Tb927.7.710 – heat shock 70 kDa protein, putative in Trypanosoma brucei [Tb927.7.710:mRNA-p1]

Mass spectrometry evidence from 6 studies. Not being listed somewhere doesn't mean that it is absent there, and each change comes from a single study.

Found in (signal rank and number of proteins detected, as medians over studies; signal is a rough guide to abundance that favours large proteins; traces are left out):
• bloodstream form — no. 120 of 3900 (1 study)
• cultured cells — no. 270 of 3700 (4 studies, 120 to 300)

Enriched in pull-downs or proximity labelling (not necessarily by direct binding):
• anti-GFP pull-downs from cryomilled Trypanosoma brucei cells; TbVPS23 pull-down vs untagged control pull-down: 8.7× (n=2)